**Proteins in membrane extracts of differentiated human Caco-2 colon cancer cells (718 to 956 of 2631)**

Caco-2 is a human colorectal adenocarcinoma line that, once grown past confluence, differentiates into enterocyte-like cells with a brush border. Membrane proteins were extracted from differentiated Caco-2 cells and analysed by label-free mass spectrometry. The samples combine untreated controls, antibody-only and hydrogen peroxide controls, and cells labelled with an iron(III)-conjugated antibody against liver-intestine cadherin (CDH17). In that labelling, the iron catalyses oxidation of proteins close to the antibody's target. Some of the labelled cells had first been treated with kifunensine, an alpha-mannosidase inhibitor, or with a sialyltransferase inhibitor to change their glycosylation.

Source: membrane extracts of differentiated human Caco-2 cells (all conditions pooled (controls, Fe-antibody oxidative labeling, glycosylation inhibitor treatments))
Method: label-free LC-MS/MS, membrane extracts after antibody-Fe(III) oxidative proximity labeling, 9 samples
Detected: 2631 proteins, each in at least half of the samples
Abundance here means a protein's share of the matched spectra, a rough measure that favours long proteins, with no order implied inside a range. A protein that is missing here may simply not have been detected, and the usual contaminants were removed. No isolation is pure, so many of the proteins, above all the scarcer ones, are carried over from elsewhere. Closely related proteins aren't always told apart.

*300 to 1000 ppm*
Iron-sulfur clusters transporter ABCB7, mitochondrial (ABCB7): known location: mitochondrion; A-kinase anchor protein 1, mitochondrial (AKAP1): known location: mitochondrion; Chitobiosyldiphosphodolichol beta-mannosyltransferase (ALG1): known location: endoplasmic reticulum; Dol-P-Man:Man(7)GlcNAc(2)-PP-Dol alpha-1,6-mannosyltransferase (ALG12): known location: endoplasmic reticulum; Autophagy-related protein 9A (ATG9A): known location: preautophagosomal structure membrane and cytoplasmic vesicle; Plasma membrane calcium-transporting ATPase 4 (ATP2B4): known location: cell membrane and cell projection; Lipid droplet-regulating VLDL assembly factor AUP1 (AUP1): known location: endoplasmic reticulum and lipid droplet; Galactosylgalactosylxylosylprotein 3-beta-glucuronosyltransferase 3 (B3GAT3): known location: Golgi; Beta-1,4-galactosyltransferase 1 (B4GALT1): known location: Golgi and cell membrane; Calcium/calmodulin-dependent protein kinase type II subunit delta (CAMK2D): known location: cell membrane and sarcolemma; CD59 glycoprotein (CD59): known location: cell membrane and secreted; CD81 antigen (CD81): known location: cell membrane and basolateral cell membrane; Chromodomain-helicase-DNA-binding protein 4 (CHD4): known location: nucleus and cytoplasm; Calcineurin B homologous protein 1 (CHP1): known location: nucleus and cytoplasm; CDGSH iron-sulfur domain-containing protein 2 (CISD2): known location: endoplasmic reticulum and mitochondrion; Coronin-1B (CORO1B): known location: cytoplasm and cytoskeleton.
Copine-3 (CPNE3): known location: nucleus and cytoplasm; DnaJ homolog subfamily B member 12 (DNAJB12): known location: endoplasmic reticulum and nucleus; 3-beta-hydroxysteroid-Delta(8),Delta(7)-isomerase (EBP): known location: endoplasmic reticulum and nucleus; ELMO domain-containing protein 2 (ELMOD2); Endoplasmic reticulum resident protein 29 (ERP29): known location: endoplasmic reticulum and melanosome; Persulfide dioxygenase ETHE1, mitochondrial (ETHE1): known location: cytoplasm and nucleus; FERM, ARHGEF and pleckstrin domain-containing protein 1 (FARP1): known location: cell membrane and synapse; Fatty acid synthase (FASN): known location: cytoplasm and melanosome; NADPH:adrenodoxin oxidoreductase, mitochondrial (FDXR): known location: mitochondrion; Polypeptide N-acetylgalactosaminyltransferase 6 (GALNT6): known location: Golgi; Glypican-3 (GPC3): known location: cell membrane; Glutathione S-transferase kappa 1 (GSTK1): known location: peroxisome; General transcription factor II-I (GTF2I): known location: cytoplasm and nucleus; GTP-binding protein 4 (GTPBP4): known location: nucleus and nucleolus; Histone H1.4 (H1-4): known location: nucleus and chromosome; Holocytochrome c-type synthase (HCCS): known location: mitochondrion and membrane.
HEAT repeat-containing protein 1 (HEATR1): known location: nucleus and nucleolus; 3-hydroxyisobutyryl-CoA hydrolase, mitochondrial (HIBCH): known location: mitochondrion; 3-hydroxyacyl-CoA dehydrogenase type-2 (HSD17B10): known location: mitochondrion; Protein HTATIP2 (HTATIP2): known location: cytoplasm; Integrin beta-5 (ITGB5): known location: cell membrane; Laminin subunit beta-3 (LAMB3): known location: secreted and extracellular space; LEM domain-containing protein 2 (LEMD2): known location: nucleus and cytoplasm; LLGL scribble cell polarity complex component 2 (LLGL2): known location: cytoplasm; Endoplasmic reticulum mannosyl-oligosaccharide 1,2-alpha-mannosidase (MAN1B1): known location: endoplasmic reticulum; ATP synthase F(0) complex subunit 8 (MT-ATP8): known location: mitochondrion; Mitochondrial amidoxime-reducing component 1 (MTARC1): known location: mitochondrion and membrane; Myosin-10 (MYH10): known location: cell projection and lamellipodium; RNA cytidine acetyltransferase (NAT10): known location: nucleus and nucleolus; Nucleoporin NDC1 (NDC1): known location: nucleus and nuclear pore complex; Nucleoporin NUP188 (NUP188): known location: nucleus and nuclear pore complex; Peroxisomal biogenesis factor 3 (PEX3): known location: peroxisome.
GPI-anchor transamidase component PIGU (PIGU): known location: endoplasmic reticulum; Probable thioesterase PNKD (PNKD): known location: cell membrane and mitochondrion; Peroxiredoxin-6 (PRDX6): known location: cytoplasm and lysosome; Receptor-type tyrosine-protein phosphatase alpha (PTPRA): known location: cell membrane and cell junction; Receptor-type tyrosine-protein phosphatase kappa (PTPRK): known location: cell junction and adherens junction; Pyrroline-5-carboxylate reductase 2 (PYCR2): known location: cytoplasm and mitochondrion; Ras-related protein Rab-11B (RAB11B): known location: recycling endosome membrane and cytoplasmic vesicle; Ras-related protein Rab-1B (RAB1B): known location: cytoplasm and membrane; Large ribosomal subunit protein eL14 (RPL14): known location: cytoplasm; Small ribosomal subunit protein uS17 (RPS11): known location: cytoplasm and nucleus; Small ribosomal subunit protein uS13 (RPS18): known location: cytoplasm; Small ribosomal subunit protein uS12 (RPS23): known location: cytoplasm and cytosol; Signal peptidase complex catalytic subunit SEC11A (SEC11A): known location: endoplasmic reticulum; Protein transport protein Sec24C (SEC24C): known location: cytoplasmic vesicle and copii-coated vesicle membrane; Natural resistance-associated macrophage protein 2 (SLC11A2): known location: early endosome membrane and apical cell membrane; Solute carrier family 12 member 7 (SLC12A7): known location: cell membrane.
Mitochondrial dicarboxylate carrier (SLC25A10): known location: mitochondrion; Kunitz-type protease inhibitor 2 (SPINT2): known location: cell membrane and cytoplasm; Starch-binding domain-containing protein 1 (STBD1): known location: preautophagosomal structure membrane and endoplasmic reticulum; Succinate--CoA ligase [ADP-forming] subunit beta, mitochondrial (SUCLA2): known location: mitochondrion; Synaptojanin-2-binding protein (SYNJ2BP): known location: mitochondrion; Protein THEM6 (THEM6): known location: secreted; Mitochondrial import receptor subunit TOM5 homolog (TOMM5): known location: mitochondrion; DNA topoisomerase 1 (TOP1): known location: nucleus and nucleolus; Transient receptor potential cation channel subfamily M member 4 (TRPM4): known location: cell membrane and endoplasmic reticulum; Tubulin beta-4B chain (TUBB4B): known location: cytoplasm and cytoskeleton; Ubiquitin conjugation factor E4 A (UBE4A): known location: cytoplasm; UDP-glucuronosyltransferase 1A6 (UGT1A6): known location: microsome and endoplasmic reticulum; Cytochrome b-c1 complex subunit 7 (UQCRB): known location: mitochondrion; Vesicle-associated membrane protein 3 (VAMP3): known location: early endosome membrane and recycling endosome membrane; Vacuole membrane protein 1 (VMP1): known location: endoplasmic reticulum and cell membrane.

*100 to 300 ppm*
Aladin (AAAS): known location: nucleus and nuclear pore complex; Alanine--tRNA ligase, cytoplasmic (AARS1): known location: cytoplasm and nucleus; ATP-binding cassette sub-family B member 10, mitochondrial (ABCB10): known location: mitochondrion; ATP-binding cassette sub-family C member 4 (ABCC4): known location: basolateral cell membrane and apical cell membrane; Medium-chain specific acyl-CoA dehydrogenase, mitochondrial (ACADM): known location: mitochondrion; Adenosine deaminase (ADA): known location: cell membrane and cell junction; Acylglycerol kinase, mitochondrial (AGK): known location: mitochondrion; 1-acyl-sn-glycerol-3-phosphate acyltransferase alpha (AGPAT1): known location: endoplasmic reticulum; A-kinase anchor protein 7 isoforms alpha and beta (AKAP7): known location: lateral cell membrane and apical cell membrane; GDP-Man:Man(3)GlcNAc(2)-PP-Dol alpha-1,2-mannosyltransferase (ALG11): known location: endoplasmic reticulum; MICOS complex subunit MIC27 (APOOL): known location: mitochondrion; Actin-related protein 2/3 complex subunit 2 (ARPC2): known location: cytoplasm and cytoskeleton; Phospholipid-transporting ATPase IF (ATP11B): known location: recycling endosome membrane and early endosome.
Polyamine-transporting ATPase 13A3 (ATP13A3): known location: recycling endosome membrane and early endosome membrane; Calcium-transporting ATPase type 2C member 1 (ATP2C1): known location: Golgi; ATP synthase F(0) complex subunit e, mitochondrial (ATP5ME): known location: mitochondrion; ATP synthase F(0) complex subunit f, mitochondrial (ATP5MF): known location: mitochondrion; ATP synthase peripheral stalk subunit F6, mitochondrial (ATP5PF): known location: mitochondrion; V-type proton ATPase 16 kDa proteolipid subunit c (ATP6V0C): known location: cytoplasmic vesicle and clathrin-coated vesicle membrane; V-type proton ATPase subunit d 1 (ATP6V0D1): known location: membrane and lysosome; T-complex protein 1 subunit epsilon (CCT5): known location: cytoplasm and cytoskeleton; CUB domain-containing protein 1 (CDCP1): known location: cell membrane and secreted; Cell adhesion molecule CEACAM5 (CEACAM5): known location: cell membrane and apical cell membrane; Carbohydrate sulfotransferase 13 (CHST13): known location: Golgi; CDGSH iron-sulfur domain-containing protein 1 (CISD1): known location: mitochondrion; H(+)/Cl(-) exchange transporter 5 (CLCN5): known location: Golgi and endosome membrane.
H(+)/Cl(-) exchange transporter 7 (CLCN7): known location: lysosome; Cytochrome c oxidase subunit 6C (COX6C): known location: mitochondrion; Carnitine O-palmitoyltransferase 1, liver isoform (CPT1A): known location: mitochondrion; Protein CASP (CUX1): known location: Golgi; Dystroglycan 1 (DAG1): known location: secreted and extracellular space; Diacylglycerol lipase-beta (DAGLB): known location: cell membrane; Aspartate--tRNA ligase, mitochondrial (DARS2): known location: mitochondrion; Epithelial discoidin domain-containing receptor 1 (DDR1): known location: cell membrane and secreted; ATP-dependent RNA helicase DDX3X (DDX3X): known location: cell membrane and nucleus; Dynamin-2 (DNM2): known location: cytoplasm and cytoskeleton; Very long chain fatty acid elongase 1 (ELOVL1): known location: endoplasmic reticulum; Ephrin type-A receptor 1 (EPHA1): known location: cell membrane; Ephrin type-B receptor 4 (EPHB4): known location: cell membrane.
Bifunctional glutamate/proline--tRNA ligase (EPRS1): known location: cytoplasm and cytosol; Erbin (ERBIN): known location: cell junction and hemidesmosome; Fibronectin type-III domain-containing protein 3A (FNDC3A): known location: Golgi; pre-rRNA 2'-O-ribose RNA methyltransferase FTSJ3 (FTSJ3): known location: nucleus and nucleolus; Alpha-(1,6)-fucosyltransferase (FUT8): known location: Golgi; Vitamin K-dependent gamma-carboxylase (GGCX): known location: endoplasmic reticulum; Guanine nucleotide-binding protein subunit alpha-13 (GNA13): known location: cell membrane and melanosome; Vesicle transport protein GOT1B (GOLT1B): known location: Golgi; Aspartate aminotransferase, mitochondrial (GOT2): known location: mitochondrion and cell membrane; Glucose-6-phosphate isomerase (GPI): known location: cytoplasm and secreted; Glutathione S-transferase P (GSTP1): known location: cytoplasm and mitochondrion; Histone H1.5 (H1-5): known location: nucleus and chromosome; Histone H2A type 2-B (H2AC21): known location: nucleus and chromosome.
2-hydroxyacyl-CoA lyase 1 (HACL1): known location: peroxisome; HIG1 domain family member 2A, mitochondrial (HIGD2A): known location: mitochondrion; Heterogeneous nuclear ribonucleoproteins A2/B1 (HNRNPA2B1): known location: nucleus and nucleoplasm; Heterogeneous nuclear ribonucleoprotein H (HNRNPH1): known location: nucleus and nucleoplasm; Isocitrate dehydrogenase [NADP] cytoplasmic (IDH1): known location: cytoplasm and cytosol; Isocitrate dehydrogenase [NAD] subunit alpha, mitochondrial (IDH3A): known location: mitochondrion; Importin-7 (IPO7): known location: cytoplasm and nucleus; IST1 homolog (IST1): known location: cytoplasmic vesicle and cytoplasm; Integrin alpha-5 (ITGA5): known location: cell membrane and cell junction; Integral membrane protein 2B (ITM2B): known location: Golgi and cell membrane; Isovaleryl-CoA dehydrogenase, mitochondrial (IVD): known location: mitochondrion; Keratin, type I cytoskeletal 20 (KRT20): known location: cytoplasm; Dolichyl-diphosphooligosaccharide--protein glycosyltransferase subunit KCP2 (KRTCAP2): known location: endoplasmic reticulum.
Lysosome-associated membrane glycoprotein 1 (LAMP1): known location: lysosome and endosome membrane; Lipase maturation factor 2 (LMF2): known location: endoplasmic reticulum; Acyl-CoA:lysophosphatidylglycerol acyltransferase 1 (LPGAT1): known location: endoplasmic reticulum; Protein MAL2 (MAL2): known location: cell membrane and apical cell membrane; Mesoderm-specific transcript homolog protein (MEST): known location: endoplasmic reticulum; Hepatocyte growth factor receptor (MET): known location: membrane and secreted; Lactadherin (MFGE8): known location: membrane and secreted; Melanoma inhibitory activity protein 2 (MIA2): known location: endoplasmic reticulum; MICOS complex subunit MIC13 (MICOS13): known location: mitochondrion; Mitochondrial pyruvate carrier 2 (MPC2): known location: mitochondrion; Mitochondrial inner membrane protein Mpv17 (MPV17): known location: mitochondrion; ATP synthase F(0) complex subunit a (MT-ATP6): known location: mitochondrion; Matrix-remodeling-associated protein 7 (MXRA7): known location: membrane.
Myb-binding protein 1A (MYBBP1A): known location: cytoplasm and nucleus; Unconventional myosin-XVB (MYO15B): known location: cytoplasm; NADH dehydrogenase [ubiquinone] 1 alpha subcomplex subunit 13 (NDUFA13): known location: mitochondrion and nucleus; NADH dehydrogenase [ubiquinone] 1 alpha subcomplex assembly factor 2 (NDUFAF2): known location: mitochondrion; NADH dehydrogenase [ubiquinone] 1 beta subcomplex subunit 10 (NDUFB10): known location: mitochondrion; Nectin-2 (NECTIN2): known location: cell membrane; Nucleolar protein 58 (NOP58): known location: nucleus and nucleolus; 5'-nucleotidase (NT5E): known location: cell membrane; Nuclear pore glycoprotein p62 (NUP62): known location: nucleus and nuclear pore complex; Nuclear pore complex protein Nup98-Nup96 (NUP98): known location: nucleus and nuclear pore complex; Optic atrophy 3 protein (OPA3): known location: mitochondrion; Protein kinase C and casein kinase substrate in neurons protein 3 (PACSIN3): known location: cytoplasm and cell membrane; Protein PALS1 (PALS1): known location: Golgi and cell membrane.
Pre-B-cell leukemia transcription factor-interacting protein 1 (PBXIP1): known location: cytoplasm and cytoskeleton; Sister chromatid cohesion protein PDS5 homolog A (PDS5A): known location: nucleus; Peroxisomal membrane protein PEX14 (PEX14): known location: peroxisome; ATP-dependent 6-phosphofructokinase, liver type (PFKL): known location: cytoplasm; 1-phosphatidylinositol 4,5-bisphosphate phosphodiesterase delta-3 (PLCD3): known location: membrane and cytoplasm; Peroxisomal membrane protein 2 (PXMP2): known location: peroxisome; Peroxisomal membrane protein 4 (PXMP4): known location: peroxisome; Ras-related protein Rab-22A (RAB22A): known location: endosome membrane and cell membrane; Ras-related protein Rab-8A (RAB8A): known location: cell membrane and Golgi; Ras-related protein Ral-A (RALA): known location: cell membrane and cleavage furrow; Ras-related protein Rap-2b (RAP2B): known location: recycling endosome membrane; Receptor expression-enhancing protein 5 (REEP5): known location: endoplasmic reticulum and sarcoplasmic reticulum membrane; Protein RER1 (RER1): known location: Golgi.
Rho-related GTP-binding protein RhoG (RHOG): known location: cell membrane; Rho-associated protein kinase 2 (ROCK2): known location: cytoplasm and cell membrane; Protein XRP2 (RP2): known location: cell membrane and cell projection; Large ribosomal subunit protein uL5 (RPL11): known location: nucleus and nucleolus; Large ribosomal subunit protein uL11 (RPL12): known location: cytoplasm; Large ribosomal subunit protein uL14 (RPL23): known location: cytoplasm; Large ribosomal subunit protein eL36 (RPL36): known location: cytoplasm and cytosol; Small ribosomal subunit protein eS24 (RPS24): known location: cytoplasm and nucleus; RRP12-like protein (RRP12): known location: nucleus and nucleolus; Protein S100-A6 (S100A6): known location: nucleus and cytoplasm; Small COPII coat GTPase SAR1B (SAR1B): known location: endoplasmic reticulum and Golgi; 45 kDa calcium-binding protein (SDF4): known location: Golgi and cytoplasm; Protein transport protein Sec23A (SEC23A): known location: cytoplasmic vesicle and copii-coated vesicle membrane.
Protein transport protein Sec31A (SEC31A): known location: cytoplasm and cytoplasmic vesicle; Translocation protein SEC62 (SEC62): known location: endoplasmic reticulum; Septin-2 (SEPTIN2): known location: cytoplasm and cytoskeleton; Solute carrier family 12 member 4 (SLC12A4): known location: cell membrane; Solute carrier family 12 member 9 (SLC12A9): known location: cell membrane and lysosome; Mitochondrial glutamate carrier 1 (SLC25A22): known location: mitochondrion; Adenosine 3'-phospho 5'-phosphosulfate transporter 1 (SLC35B2): known location: Golgi; Proton-coupled amino acid transporter 1 (SLC36A1): known location: cell membrane and apical cell membrane; Amino acid transporter heavy chain SLC3A1 (SLC3A1): known location: cell membrane and apical cell membrane; Choline transporter-like protein 1 (SLC44A1): known location: cell membrane and mitochondrion; Proton-coupled folate transporter (SLC46A1): known location: cell membrane and apical cell membrane; Y+L amino acid transporter 1 (SLC7A7): known location: basolateral cell membrane; Structural maintenance of chromosomes protein 1A (SMC1A): known location: nucleus and chromosome.
Protein spinster homolog 1 (SPNS1): known location: lysosome and mitochondrion; SPRY domain-containing protein 7 (SPRYD7); Syntaxin-12 (STX12): known location: endosome membrane and Golgi; Syntaxin-16 (STX16): known location: Golgi and cytoplasm; Syntaxin-6 (STX6): known location: Golgi and recycling endosome membrane; Synaptogyrin-2 (SYNGR2): known location: cytoplasmic vesicle membrane and cytoplasmic vesicle; TAR DNA-binding protein 43 (TARDBP): known location: nucleus and cytoplasm; Mitochondrial import inner membrane translocase subunit Tim23 (TIMM23): known location: mitochondrion; Mitochondrial import inner membrane translocase subunit TIM44 (TIMM44): known location: mitochondrion; Voltage-gated monoatomic cation channel TMEM109 (TMEM109): known location: nucleus and endoplasmic reticulum; Transmembrane protein 126A (TMEM126A): known location: mitochondrion; Transmembrane protein 205 (TMEM205): known location: membrane; Transmembrane protein 209 (TMEM209): known location: membrane and nucleus.
Transmembrane protein 87A (TMEM87A): known location: cell membrane and Golgi; Transmembrane protein 87B (TMEM87B): known location: Golgi; Protein O-mannosyl-transferase TMTC3 (TMTC3): known location: membrane and endoplasmic reticulum; Tumor necrosis factor receptor superfamily member 10B (TNFRSF10B): known location: membrane; Transportin-1 (TNPO1): known location: cytoplasm and nucleus; Torsin-1A-interacting protein 1 (TOR1AIP1): known location: nucleus; Tumor protein D54 (TPD52L2); Triosephosphate isomerase (TPI1): known location: cytoplasm; Tripeptidyl-peptidase 1 (TPP1): known location: lysosome and melanosome; Tetraspanin-6 (TSPAN6): known location: membrane; Translocator protein (TSPO): known location: mitochondrion; Vesicle-associated membrane protein 8 (VAMP8): known location: lysosome and early endosome membrane; Exportin-1 (XPO1): known location: cytoplasm and nucleus.
Tyrosine--tRNA ligase, mitochondrial (YARS2): known location: mitochondrion; 14-3-3 protein theta (YWHAQ): known location: cytoplasm; 14-3-3 protein zeta/delta (YWHAZ): known location: cytoplasm and melanosome; Zinc finger protein-like 1 (ZFPL1): known location: Golgi.